## Equus caballus FARP1, FERM, ARHGEF and pleckstrin domain-containing protein 1

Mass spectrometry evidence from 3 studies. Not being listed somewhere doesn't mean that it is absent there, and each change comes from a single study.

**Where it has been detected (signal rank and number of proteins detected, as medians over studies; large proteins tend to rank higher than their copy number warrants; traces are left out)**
articular cartilage | no. 1100 of 3000 (1 study)
common digital extensor tendon | no. 2000 of 3800 (1 study)
superficial digital flexor tendon | no. 2300 of 4600 (1 study)
deep digital flexor tendon | no. 2200 of 3900 (1 study)
left atrium | no. 2800 of 4500 (1 study)
right atrium | no. 2900 of 4800 (1 study)
right ventricle | no. 3100 of 4600 (1 study)
left ventricle | no. 3100 of 4500 (1 study)